## Lysyl-proline

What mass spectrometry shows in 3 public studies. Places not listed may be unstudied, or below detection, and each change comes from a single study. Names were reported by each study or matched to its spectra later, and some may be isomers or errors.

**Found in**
- larva (Danio rerio) [1 study]
- liver (Mus musculus) [1 study]
- intestinal epithelial cells (Mus musculus) [1 study]

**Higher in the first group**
- whole 5 dpf zebrafish larvae (pools of 10); CID661578 (10 µM, 24 h) vs DMSO: 2.6× (n=6)